Toxoplasma gondii Transmembrane protein (TGGT1_252390)

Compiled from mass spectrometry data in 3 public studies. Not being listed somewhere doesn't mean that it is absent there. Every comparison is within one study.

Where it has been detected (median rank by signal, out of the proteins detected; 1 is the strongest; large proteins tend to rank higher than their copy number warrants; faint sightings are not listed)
cultured cells — #1600 of 2600 (1 study)
tachyzoites — #2400 of 4800 (2 studies, 2100 to 2600)

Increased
iron depletion (deferoxamine) vs control [Toxoplasma gondii GT1 tachyzoites purified from infected human foreskin fibroblast cultures]: 2× (n=3)